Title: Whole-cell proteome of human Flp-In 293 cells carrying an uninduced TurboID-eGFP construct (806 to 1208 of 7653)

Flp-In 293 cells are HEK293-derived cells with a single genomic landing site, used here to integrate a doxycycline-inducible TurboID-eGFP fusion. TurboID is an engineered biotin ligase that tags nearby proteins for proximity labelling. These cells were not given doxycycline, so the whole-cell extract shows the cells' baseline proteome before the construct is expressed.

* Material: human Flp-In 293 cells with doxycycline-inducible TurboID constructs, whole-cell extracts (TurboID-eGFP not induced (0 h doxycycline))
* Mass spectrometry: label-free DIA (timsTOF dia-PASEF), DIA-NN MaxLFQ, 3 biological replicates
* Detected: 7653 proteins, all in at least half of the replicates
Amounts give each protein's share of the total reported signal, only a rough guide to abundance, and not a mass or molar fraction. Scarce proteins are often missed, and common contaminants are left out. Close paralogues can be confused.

MSH6 (DNA mismatch repair protein Msh6): 0.025%; TOMM20 (Mitochondrial import receptor subunit TOM20 homolog): 0.025%; FABP5 (Fatty acid-binding protein 5): 0.025%; HYOU1 (Hypoxia up-regulated protein 1): 0.025%; HCFC1 (Host cell factor 1): 0.025%; TOMM34 (Mitochondrial import receptor subunit TOM34): 0.025%; SSR4 (Translocon-associated protein subunit delta): 0.025%; NAP1L4 (Nucleosome assembly protein 1-like 4): 0.025%; MTREX (Exosome RNA helicase MTR4): 0.025%; XRN2 (5'-3' exoribonuclease 2): 0.024%; PRDX5 (Peroxiredoxin-5, mitochondrial): 0.024%; GEMIN5 (Gem-associated protein 5): 0.024%; MPI (Mannose-6-phosphate isomerase): 0.024%; CCNB1 (G2/mitotic-specific cyclin-B1): 0.024%; RCN1 (Reticulocalbin-1): 0.024%; SDHA (Succinate dehydrogenase [ubiquinone] flavoprotein subunit, mitochondrial): 0.024%; SAP18 (Histone deacetylase complex subunit SAP18): 0.024%; UBE2L3 (Ubiquitin-conjugating enzyme E2 L3): 0.024%; HDGFL2 (Hepatoma-derived growth factor-related protein 2): 0.024%; RPS27L (Ribosomal protein eS27-like): 0.024%; LMNA (Prelamin-A/C): 0.024%.
LAMP1 (Lysosome-associated membrane glycoprotein 1): 0.024%; CHCHD3 (MICOS complex subunit MIC19): 0.024%; TUBA1C (Tubulin alpha-1C chain): 0.024%; ACAT2 (Acetyl-CoA acetyltransferase, cytosolic): 0.024%; CDC5L (Cell division cycle 5-like protein): 0.024%; NAXE (NAD(P)H-hydrate epimerase): 0.024%; DDX39A (ATP-dependent RNA helicase DDX39A): 0.024%; PRPF40A (Pre-mRNA-processing factor 40 homolog A): 0.024%; SRSF5 (Serine/arginine-rich splicing factor 5): 0.024%; COLGALT1 (Procollagen galactosyltransferase 1): 0.024%; KCTD12 (BTB/POZ domain-containing protein KCTD12): 0.024%; ENY2 (Transcription and mRNA export factor ENY2): 0.024%; TPM3 (Tropomyosin alpha-3 chain): 0.024%; TRAPPC3 (Trafficking protein particle complex subunit 3): 0.024%; DNAJC2 (DnaJ homolog subfamily C member 2): 0.024%; LARP1 (La-related protein 1): 0.024%; HMGB1 (High mobility group protein B1): 0.024%; FAM98B (Protein FAM98B): 0.024%; IPO4 (Importin-4): 0.023%; RPS27A (Ubiquitin-ribosomal protein eS31 fusion protein): 0.023%; ATP1A1 (Sodium/potassium-transporting ATPase subunit alpha-1): 0.023%.
TOMM22 (Mitochondrial import receptor subunit TOM22 homolog): 0.023%; RAD23B (UV excision repair protein RAD23 homolog B): 0.023%; NAA50 (N-alpha-acetyltransferase 50): 0.023%; NLE1 (Notchless protein homolog 1): 0.023%; IRS4 (Insulin receptor substrate 4): 0.023%; SDCBP (Syntenin-1): 0.023%; MYCBP (c-Myc-binding protein): 0.023%; COX17 (Cytochrome c oxidase copper chaperone): 0.023%; CHORDC1 (Cysteine and histidine-rich domain-containing protein 1): 0.023%; ABCF2 (ATP-binding cassette sub-family F member 2): 0.023%; SNX2 (Sorting nexin-2): 0.023%; AAAS (Aladin): 0.023%; MAPK1 (Mitogen-activated protein kinase 1): 0.023%; CZIB (CXXC motif containing zinc binding protein): 0.023%; UPF1 (Regulator of nonsense transcripts 1): 0.023%; ATP5IF1 (ATPase inhibitor, mitochondrial): 0.023%; PPIL1 (Peptidyl-prolyl cis-trans isomerase-like 1): 0.023%; YTHDF2 (YTH domain-containing family protein 2): 0.023%; THOC3 (THO complex subunit 3): 0.023%; GOT1 (Aspartate aminotransferase, cytoplasmic): 0.023%; SLC25A3 (Solute carrier family 25 member 3): 0.023%.
KPNA3 (Importin subunit alpha-4): 0.023%; NOP10 (H/ACA ribonucleoprotein complex subunit 3): 0.023%; GRWD1 (Glutamate-rich WD repeat-containing protein 1): 0.023%; LAMC1 (Laminin subunit gamma-1): 0.023%; NAA15 (N-alpha-acetyltransferase 15, NatA auxiliary subunit): 0.023%; COPG2 (Coatomer subunit gamma-2): 0.023%; SH3GL1 (Endophilin-A2): 0.022%; DDOST (Dolichyl-diphosphooligosaccharide--protein glycosyltransferase 48 kDa subunit): 0.022%; XPO7 (Exportin-7): 0.022%; LUC7L (Putative RNA-binding protein Luc7-like 1): 0.022%; POFUT1 (GDP-fucose protein O-fucosyltransferase 1): 0.022%; PI4KA (Phosphatidylinositol 4-kinase alpha): 0.022%; PPIH (Peptidyl-prolyl cis-trans isomerase H): 0.022%; DDX24 (ATP-dependent RNA helicase DDX24): 0.022%; GTF2F1 (General transcription factor IIF subunit 1): 0.022%; NDRG1 (Protein NDRG1): 0.022%; IGF2BP3 (Insulin-like growth factor 2 mRNA-binding protein 3): 0.022%; ATP6V0D1 (V-type proton ATPase subunit d 1): 0.022%; VPS13A (Intermembrane lipid transfer protein VPS13A): 0.022%; TES (Testin): 0.022%; BAG6 (Large proline-rich protein BAG6): 0.022%.
SDHB (Succinate dehydrogenase [ubiquinone] iron-sulfur subunit, mitochondrial): 0.022%; HDLBP (Vigilin): 0.022%; ATXN2L (Ataxin-2-like protein): 0.022%; NMT1 (Glycylpeptide N-tetradecanoyltransferase 1): 0.022%; PAN2 (PAN2-PAN3 deadenylation complex catalytic subunit PAN2): 0.022%; KDM2A (Lysine-specific demethylase 2A): 0.022%; MIB1 (E3 ubiquitin-protein ligase MIB1): 0.022%; WDR3 (WD repeat-containing protein 3): 0.022%; BYSL (Bystin): 0.022%; SLK (STE20-like serine/threonine-protein kinase): 0.022%; SPART (Spartin): 0.022%; TPR (Nucleoprotein TPR): 0.022%; STAU1 (Double-stranded RNA-binding protein Staufen homolog 1): 0.022%; POLR2B (DNA-directed RNA polymerase II subunit RPB2): 0.022%; DIS3 (Exosome complex exonuclease RRP44): 0.022%; RECQL (ATP-dependent DNA helicase Q1): 0.022%; ADAR (Double-stranded RNA-specific adenosine deaminase): 0.022%; ANXA11 (Annexin A11): 0.022%; PGAM5 (Serine/threonine-protein phosphatase PGAM5, mitochondrial): 0.022%; TSN (Translin): 0.022%; MCRIP1 (Mapk-regulated corepressor-interacting protein 1): 0.022%.
NPLOC4 (Nuclear protein localization protein 4 homolog): 0.022%; BCCIP (BRCA2 and CDKN1A-interacting protein): 0.022%; ADSL (Adenylosuccinate lyase): 0.022%; TPP2 (Tripeptidyl-peptidase 2): 0.022%; PGM2 (Phosphopentomutase): 0.022%; PPAT (Amidophosphoribosyltransferase): 0.021%; BLVRA (Biliverdin reductase A): 0.021%; SKP1 (S-phase kinase-associated protein 1): 0.021%; PSPC1 (Paraspeckle component 1): 0.021%; SMC2 (Structural maintenance of chromosomes protein 2): 0.021%; PITPNB (Phosphatidylinositol transfer protein beta isoform): 0.021%; RRS1 (Ribosome biogenesis regulatory protein homolog): 0.021%; HSPA4L (Heat shock 70 kDa protein 4L): 0.021%; TRMT112 (Multifunctional methyltransferase subunit TRM112-like protein): 0.021%; ARL3 (ADP-ribosylation factor-like protein 3): 0.021%; CNN3 (Calponin-3): 0.021%; LSM7 (U6 snRNA-associated Sm-like protein LSm7): 0.021%; PSIP1 (PC4 and SFRS1-interacting protein): 0.021%; ARPC5 (Actin-related protein 2/3 complex subunit 5): 0.021%; IPO9 (Importin-9): 0.021%; TSC22D3 (TSC22 domain family protein 3): 0.021%.
ACTL6A (Actin-like protein 6A): 0.021%; SMU1 (WD40 repeat-containing protein SMU1): 0.021%; BAG2 (BAG family molecular chaperone regulator 2): 0.021%; GTPBP4 (GTP-binding protein 4): 0.021%; CNDP2 (Cytosolic non-specific dipeptidase): 0.021%; NOSIP (Nitric oxide synthase-interacting protein): 0.021%; SRP72 (Signal recognition particle subunit SRP72): 0.021%; WDR36 (WD repeat-containing protein 36): 0.021%; DPYSL2 (Dihydropyrimidinase-related protein 2): 0.021%; VDAC3 (Non-selective voltage-gated ion channel VDAC3): 0.021%; ARPC1A (Actin-related protein 2/3 complex subunit 1A): 0.021%; EIF5B (Eukaryotic translation initiation factor 5B): 0.021%; SRSF4 (Serine/arginine-rich splicing factor 4): 0.021%; LSM8 (U6 snRNA-associated Sm-like protein LSm8): 0.021%; PSMD7 (26S proteasome non-ATPase regulatory subunit 7): 0.021%; CEBPZ (CCAAT/enhancer-binding protein zeta): 0.021%; DCTN1 (Dynactin subunit 1): 0.021%; S100A11 (Protein S100-A11): 0.021%; PDHB (Pyruvate dehydrogenase E1 component subunit beta, mitochondrial): 0.021%; POLR2E (DNA-directed RNA polymerases I, II, and III subunit RPABC1): 0.021%; RPL26 (Large ribosomal subunit protein uL24): 0.021%.
TIMM44 (Mitochondrial import inner membrane translocase subunit TIM44): 0.021%; UFC1 (Ubiquitin-fold modifier-conjugating enzyme 1): 0.021%; CIAO1 (Probable cytosolic iron-sulfur protein assembly protein CIAO1): 0.021%; BASP1 (Brain acid soluble protein 1): 0.021%; UBE2K (Ubiquitin-conjugating enzyme E2 K): 0.02%; MAD2L1 (Mitotic spindle assembly checkpoint protein MAD2A): 0.02%; KPNA6 (Importin subunit alpha-7): 0.02%; AP2B1 (AP-2 complex subunit beta): 0.02%; LSM3 (U6 snRNA-associated Sm-like protein LSm3): 0.02%; TIPRL (TIP41-like protein): 0.02%; ME1 (NADP-dependent malic enzyme): 0.02%; GIPC1 (PDZ domain-containing protein GIPC1): 0.02%; TOP2A (DNA topoisomerase 2-alpha): 0.02%; RPRD1B (Regulation of nuclear pre-mRNA domain-containing protein 1B): 0.02%; FKBP2 (Peptidyl-prolyl cis-trans isomerase FKBP2): 0.02%; MTA2 (Metastasis-associated protein MTA2): 0.02%; BCAP31 (B-cell receptor-associated protein 31): 0.02%; MAP2K1 (Dual specificity mitogen-activated protein kinase kinase 1): 0.02%; AIMP1 (Aminoacyl tRNA synthase complex-interacting multifunctional protein 1): 0.02%; RNASEH2C (Ribonuclease H2 subunit C): 0.02%; ZNF326 (DBIRD complex subunit ZNF326): 0.02%.
ADH5 (Alcohol dehydrogenase class-3): 0.02%; PPP1CB (Serine/threonine-protein phosphatase PP1-beta catalytic subunit): 0.02%; IDE (Insulin-degrading enzyme): 0.02%; DDX50 (ATP-dependent RNA helicase DDX50): 0.02%; ITPA (Inosine triphosphate pyrophosphatase): 0.02%; CDC123 (Translation initiation factor eIF2 assembly protein): 0.02%; TFAM (Transcription factor A, mitochondrial): 0.02%; NIF3L1 (NIF3-like protein 1): 0.02%; RAB10 (Ras-related protein Rab-10): 0.02%; DDX27 (Probable ATP-dependent RNA helicase DDX27): 0.02%; WBP2 (WW domain-binding protein 2): 0.02%; DDX47 (Probable ATP-dependent RNA helicase DDX47): 0.02%; EIF4B (Eukaryotic translation initiation factor 4B): 0.02%; EXOSC6 (Exosome complex component MTR3): 0.02%; ATAD3A (ATPase family AAA domain-containing protein 3A): 0.02%; HDAC2 (Histone deacetylase 2): 0.02%; PKN2 (Serine/threonine-protein kinase N2): 0.02%; RRP1B (Ribosomal RNA processing protein 1 homolog B): 0.02%; ACIN1 (Apoptotic chromatin condensation inducer in the nucleus): 0.02%; CRKL (Crk-like protein): 0.02%; PPP2CA (Serine/threonine-protein phosphatase 2A catalytic subunit alpha isoform): 0.02%.
SYAP1 (Synapse-associated protein 1): 0.02%; ATP5PF (ATP synthase peripheral stalk subunit F6, mitochondrial): 0.02%; COA6 (Cytochrome c oxidase assembly factor 6 homolog): 0.02%; DDAH1 (N(G),N(G)-dimethylarginine dimethylaminohydrolase 1): 0.02%; PDCD6 (Programmed cell death protein 6): 0.02%; GOLGB1 (Golgin subfamily B member 1): 0.02%; NDUFA5 (NADH dehydrogenase [ubiquinone] 1 alpha subcomplex subunit 5): 0.02%; WDR18 (WD repeat-containing protein 18): 0.02%; PSMD9 (26S proteasome non-ATPase regulatory subunit 9): 0.02%; RANBP2 (E3 SUMO-protein ligase RanBP2): 0.02%; GRB2 (Growth factor receptor-bound protein 2): 0.02%; PSMD8 (26S proteasome non-ATPase regulatory subunit 8): 0.02%; DNM2 (Dynamin-2): 0.02%; RFC5 (Replication factor C subunit 5): 0.019%; CHMP2A (Charged multivesicular body protein 2a): 0.019%; GNB2 (Guanine nucleotide-binding protein G(I)/G(S)/G(T) subunit beta-2): 0.019%; RRBP1 (Ribosome-binding protein 1): 0.019%; CSNK2A2 (Casein kinase II subunit alpha'): 0.019%; AKAP10 (A-kinase anchor protein 10, mitochondrial): 0.019%; AAGAB (Alpha- and gamma-adaptin-binding protein p34): 0.019%; HNRNPUL2 (Heterogeneous nuclear ribonucleoprotein U-like protein 2): 0.019%.
DIABLO (Diablo IAP-binding mitochondrial protein): 0.019%; NUP160 (Nuclear pore complex protein Nup160): 0.019%; NUP50 (Nuclear pore complex protein Nup50): 0.019%; NT5DC1 (5'-nucleotidase domain-containing protein 1): 0.019%; RAE1 (mRNA export factor RAE1): 0.019%; PWP2 (Periodic tryptophan protein 2 homolog): 0.019%; HYPK (Huntingtin-interacting protein K): 0.019%; NDUFAB1 (Acyl carrier protein, mitochondrial): 0.019%; EBNA1BP2 (Probable rRNA-processing protein EBP2): 0.019%; GSPT2 (Eukaryotic peptide chain release factor GTP-binding subunit ERF3B): 0.019%; GABARAPL2 (Gamma-aminobutyric acid receptor-associated protein-like 2): 0.019%; CYB5R3 (NADH-cytochrome b5 reductase 3): 0.019%; RLF (Zinc finger protein Rlf): 0.019%; SEC23IP (SEC23-interacting protein): 0.019%; CBX5 (Chromobox protein homolog 5): 0.019%; SPEN (Msx2-interacting protein): 0.019%; MACF1 (Microtubule-actin cross-linking factor 1, isoforms 1/2/3/4/5): 0.019%; PHPT1 (14 kDa phosphohistidine phosphatase): 0.019%; MYG1 (MYG1 exonuclease): 0.019%; CYFIP2 (Cytoplasmic FMR1-interacting protein 2): 0.019%; HK1 (Hexokinase-1): 0.019%.
ADISSP (Adipose-secreted signaling protein): 0.019%; PRKAR1B (cAMP-dependent protein kinase type I-beta regulatory subunit): 0.019%; TTC1 (Tetratricopeptide repeat protein 1): 0.019%; S100A10 (Protein S100-A10): 0.019%; ENSA (Alpha-endosulfine): 0.019%; NOP56 (Nucleolar protein 56): 0.019%; MSH2 (DNA mismatch repair protein Msh2): 0.019%; PQBP1 (Polyglutamine-binding protein 1): 0.019%; CHD4 (Chromodomain-helicase-DNA-binding protein 4): 0.019%; SRRM1 (Serine/arginine repetitive matrix protein 1): 0.019%; TRIP13 (Pachytene checkpoint protein 2 homolog): 0.019%; HADHA (Trifunctional enzyme subunit alpha, mitochondrial): 0.019%; PTPN11 (Tyrosine-protein phosphatase non-receptor type 11): 0.019%; LASP1 (LIM and SH3 domain protein 1): 0.019%; CLTB (Clathrin light chain B): 0.019%; PRP4K (Serine/threonine-protein kinase PRP4 homolog): 0.019%; PLOD1 (Procollagen-lysine,2-oxoglutarate 5-dioxygenase 1): 0.019%; CPSF6 (Cleavage and polyadenylation specificity factor subunit 6): 0.019%; SKIC8 (Superkiller complex protein 8): 0.019%; RNPEP (Aminopeptidase B): 0.019%; MYEF2 (Myelin expression factor 2): 0.019%.
DNAJC9 (DnaJ homolog subfamily C member 9): 0.019%; COPS5 (COP9 signalosome complex subunit 5): 0.019%; SUPT5H (Transcription elongation factor SPT5): 0.019%; COPS4 (COP9 signalosome complex subunit 4): 0.019%; EPB41L2 (Band 4.1-like protein 2): 0.019%; GCC2 (GRIP and coiled-coil domain-containing protein 2): 0.019%; UBXN6 (UBX domain-containing protein 6): 0.019%; CARHSP1 (Calcium-regulated heat-stable protein 1): 0.018%; ABRACL (Costars family protein ABRACL): 0.018%; MDN1 (Midasin): 0.018%; STK39 (STE20/SPS1-related proline-alanine-rich protein kinase): 0.018%; FLNB (Filamin-B): 0.018%; SRSF11 (Serine/arginine-rich splicing factor 11): 0.018%; PRIM1 (DNA primase small subunit): 0.018%; THOC2 (THO complex subunit 2): 0.018%; CTTN (Src substrate cortactin): 0.018%; PAFAH1B1 (Platelet-activating factor acetylhydrolase IB subunit beta): 0.018%; PBK (Lymphokine-activated killer T-cell-originated protein kinase): 0.018%; NDUFA12 (NADH dehydrogenase [ubiquinone] 1 alpha subcomplex subunit 12): 0.018%; PSME2 (Proteasome activator complex subunit 2): 0.018%; RDX (Radixin): 0.018%.
CUL2 (Cullin-2): 0.018%; NDUFS3 (NADH dehydrogenase [ubiquinone] iron-sulfur protein 3, mitochondrial): 0.018%; TSR1 (Pre-rRNA-processing protein TSR1 homolog): 0.018%; DNAAF5 (Dynein axonemal assembly factor 5): 0.018%; PTPA (Serine/threonine-protein phosphatase 2A activator): 0.018%; CLINT1 (Clathrin interactor 1): 0.018%; SRI (Sorcin): 0.018%; CRTAP (Cartilage-associated protein): 0.018%; SEPTIN11 (Septin-11): 0.018%; EIF4E2 (Eukaryotic translation initiation factor 4E type 2): 0.018%; IDH3A (Isocitrate dehydrogenase [NAD] subunit alpha, mitochondrial): 0.018%; CDK2 (Cyclin-dependent kinase 2): 0.018%; BCAS2 (Pre-mRNA-splicing factor SPF27): 0.018%; AKAP12 (A-kinase anchor protein 12): 0.018%; NTMT1 (N-terminal Xaa-Pro-Lys N-methyltransferase 1): 0.018%; KIF23 (Kinesin-like protein KIF23): 0.018%; SMNDC1 (Survival of motor neuron-related-splicing factor 30): 0.018%; SNW1 (SNW domain-containing protein 1): 0.018%; NANS (N-acetylneuraminate-9-phosphate synthase): 0.018%; GTF2F2 (General transcription factor IIF subunit 2): 0.018%; TMED9 (Transmembrane emp24 domain-containing protein 9): 0.018%.
DYNC1LI1 (Cytoplasmic dynein 1 light intermediate chain 1): 0.018%; RBM17 (Splicing factor 45): 0.018%; NENF (Neudesin): 0.018%; KIFBP (KIF-binding protein): 0.018%; LAP3 (Cytosol aminopeptidase): 0.018%; TBL3 (Transducin beta-like protein 3): 0.018%; FERMT2 (Fermitin family homolog 2): 0.018%; ACADM (Medium-chain specific acyl-CoA dehydrogenase, mitochondrial): 0.018%; LIMA1 (LIM domain and actin-binding protein 1): 0.018%; MANF (Mesencephalic astrocyte-derived neurotrophic factor): 0.018%; CHTOP (Chromatin target of PRMT1 protein): 0.018%; DBNL (Drebrin-like protein): 0.018%; ZNF598 (E3 ubiquitin-protein ligase ZNF598): 0.018%; GRSF1 (G-rich sequence factor 1): 0.018%; NSFL1C (NSFL1 cofactor p47): 0.018%; TMOD3 (Tropomodulin-3): 0.018%; WDR44 (WD repeat-containing protein 44): 0.018%; YKT6 (Synaptobrevin homolog YKT6): 0.018%; SEPHS1 (Selenide, water dikinase 1): 0.018%; NUDT19 (Acyl-coenzyme A diphosphatase NUDT19): 0.018%; SEC13 (Protein SEC13 homolog): 0.018%.
TXNL1 (Thioredoxin-like protein 1): 0.018%; CSNK1A1 (Casein kinase I isoform alpha): 0.018%; PREP (Prolyl endopeptidase): 0.018%; TSNAX (Translin-associated protein X): 0.018%; CELF1 (CUGBP Elav-like family member 1): 0.018%; ACOT13 (Acyl-coenzyme A thioesterase 13): 0.017%; DYNLRB1 (Dynein light chain roadblock-type 1): 0.017%; PRKAR1A (cAMP-dependent protein kinase type I-alpha regulatory subunit): 0.017%; RTKN (Rhotekin): 0.017%; EXOSC4 (Exosome complex component RRP41): 0.017%; PHF5A (PHD finger-like domain-containing protein 5A): 0.017%; UBFD1 (Ubiquitin domain-containing protein UBFD1): 0.017%; ACBD3 (Golgi resident protein GCP60): 0.017%; SPTBN1 (Spectrin beta chain, non-erythrocytic 1): 0.017%; CSTF2 (Cleavage stimulation factor subunit 2): 0.017%; ABCD3 (ATP-binding cassette sub-family D member 3): 0.017%; PGM3 (Phosphoacetylglucosamine mutase): 0.017%; OTULIN (Ubiquitin thioesterase otulin): 0.017%; USP7 (Ubiquitin carboxyl-terminal hydrolase 7): 0.017%; ERP44 (Endoplasmic reticulum resident protein 44): 0.017%; EDC4 (Enhancer of mRNA-decapping protein 4): 0.017%.
MYO6 (Unconventional myosin-VI): 0.017%; GPKOW (G-patch domain and KOW motifs-containing protein): 0.017%; EIF2B2 (Translation initiation factor eIF2B subunit beta): 0.017%; CHMP4B (Charged multivesicular body protein 4b): 0.017%; AP3B1 (AP-3 complex subunit beta-1): 0.017%; GPS1 (COP9 signalosome complex subunit 1): 0.017%; LSM4 (U6 snRNA-associated Sm-like protein LSm4): 0.017%; SBNO1 (Protein strawberry notch homolog 1): 0.017%; SLC3A2 (Amino acid transporter heavy chain SLC3A2): 0.017%; LRRC40 (Leucine-rich repeat-containing protein 40): 0.017%; UBE2S (Ubiquitin-conjugating enzyme E2 S): 0.017%; PAK4 (Serine/threonine-protein kinase PAK 4): 0.017%; MRPL39 (Large ribosomal subunit protein mL39): 0.017%; BZW2 (eIF5-mimic protein 1): 0.017%; EXOSC3 (Exosome complex component RRP40): 0.017%; KIAA1671 (Uncharacterized protein KIAA1671): 0.017%; TCERG1 (Transcription elongation regulator 1): 0.017%; OXCT1 (Succinyl-CoA:3-ketoacid coenzyme A transferase 1, mitochondrial): 0.017%; ISOC1 (Isochorismatase domain-containing protein 1): 0.017%; AK1 (Adenylate kinase isoenzyme 1): 0.017%; RRP1 (Ribosomal RNA processing protein 1 homolog A): 0.017%.
KRT8 (Keratin, type II cytoskeletal 8): 0.017%; KIF2A (Kinesin-like protein KIF2A): 0.017%; CNOT1 (CCR4-NOT transcription complex subunit 1): 0.017%; XPNPEP1 (Xaa-Pro aminopeptidase 1): 0.017%; IDI1 (Isopentenyl-diphosphate Delta-isomerase 1): 0.017%; PCBD1 (Pterin-4-alpha-carbinolamine dehydratase): 0.017%; USP39 (Ubiquitin carboxyl-terminal hydrolase 39): 0.017%; CSRP2 (Cysteine and glycine-rich protein 2): 0.017%; ASB6 (Ankyrin repeat and SOCS box protein 6): 0.017%; CKAP5 (Cytoskeleton-associated protein 5): 0.017%; AP1M1 (AP-1 complex subunit mu-1): 0.017%; UBE2O ((E3-independent) E2 ubiquitin-conjugating enzyme): 0.017%; IDH1 (Isocitrate dehydrogenase [NADP] cytoplasmic): 0.017%; MBNL1 (Muscleblind-like protein 1): 0.017%; DENR (Density-regulated protein): 0.017%; LIN7C (Protein lin-7 homolog C): 0.017%; NEDD8 (Ubiquitin-like protein NEDD8): 0.017%; HSPBP1 (Hsp70-binding protein 1): 0.017%; HACD3 (Very-long-chain (3R)-3-hydroxyacyl-CoA dehydratase 3): 0.017%; MRE11 (Double-strand break repair protein MRE11): 0.017%; PDCD10 (Programmed cell death protein 10): 0.017%.
NDUFA8 (NADH dehydrogenase [ubiquinone] 1 alpha subcomplex subunit 8): 0.017%; RANBP6 (Ran-binding protein 6): 0.017%; GORASP2 (Golgi reassembly-stacking protein 2): 0.017%; USP9X (Ubiquitin carboxyl-terminal hydrolase 9X): 0.017%; TAF15 (TATA-binding protein-associated factor 2N): 0.017%; DCTN5 (Dynactin subunit 5): 0.017%; TUBB6 (Tubulin beta-6 chain): 0.017%; RPL7L1 (Ribosomal protein uL30-like): 0.017%; EIF4G2 (Eukaryotic translation initiation factor 4 gamma 2): 0.016%; UHRF1 (E3 ubiquitin-protein ligase UHRF1): 0.016%; TXNRD1 (Thioredoxin reductase 1, cytoplasmic): 0.016%; RFC4 (Replication factor C subunit 4): 0.016%; PDHA1 (Pyruvate dehydrogenase E1 component subunit alpha, somatic form, mitochondrial): 0.016%; RAB11B (Ras-related protein Rab-11B): 0.016%; TYMS (Thymidylate synthase): 0.016%; MKI67 (Proliferation marker protein Ki-67): 0.016%; PAK2 (Serine/threonine-protein kinase PAK 2): 0.016%; LRRC8E (Volume-regulated anion channel subunit LRRC8E): 0.016%; ATP6V1G1 (V-type proton ATPase subunit G 1): 0.016%; ELAC2 (Zinc phosphodiesterase ELAC protein 2): 0.016%; NUDT12 (NAD-capped RNA hydrolase NUDT12): 0.016%.
PGM1 (Phosphoglucomutase-1): 0.016%; PAF1 (RNA polymerase II-associated factor 1 homolog): 0.016%; CDV3 (Protein CDV3 homolog): 0.016%; PCNP (PEST proteolytic signal-containing nuclear protein): 0.016%.